Title: Leishmania donovani LDBPK_044360 (2-Hacid_dh_C domain-containing protein)

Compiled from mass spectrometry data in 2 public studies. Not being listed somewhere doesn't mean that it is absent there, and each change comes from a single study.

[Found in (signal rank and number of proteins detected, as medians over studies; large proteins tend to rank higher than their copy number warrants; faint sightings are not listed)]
- cultured cells — rank 420 of 5800 (2 studies, 170 to 660)

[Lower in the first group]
- 24 h putrescine starvation vs putrescine-supplemented 0 h [Leishmania donovani ornithine decarboxylase deletion (del-odc) promastigotes]: 1.7× (n=3)
- 48 h putrescine starvation vs putrescine-supplemented 0 h [Leishmania donovani ornithine decarboxylase deletion (del-odc) promastigotes]: 2.5× (n=3)
- 48 h spermidine starvation vs spermidine-supplemented 0 h [Leishmania donovani spermidine synthase deletion (del-spdsyn) promastigotes]: 1.3× (n=3)